At5g18940 – At5g18940 in Arabidopsis thaliana

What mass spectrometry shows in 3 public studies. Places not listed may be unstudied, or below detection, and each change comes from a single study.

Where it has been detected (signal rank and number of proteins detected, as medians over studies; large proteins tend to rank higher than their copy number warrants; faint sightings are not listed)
* whole plant	rank 5100 of 8300 (2 studies, 4300 to 5900)

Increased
* Arabidopsis thaliana plants | nitrogen starvation vs control with nitrogen, in atg5 knockout | 1.6× (n=4)

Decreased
* whole seedlings of Arabidopsis thaliana Col-0 grown 3 days in the dark | 24 h white light vs 0 h (etiolated) | 1.6× (n=3)
* Arabidopsis thaliana Col-0 plants | carbon starvation vs control with carbon | 1.7× (n=4)
* Arabidopsis thaliana plants | carbon starvation vs control with carbon, in atg5 knockout | 1.8× (n=4)
* Arabidopsis thaliana plants | carbon starvation vs control with carbon, in atg7 knockout | 1.6× (n=4)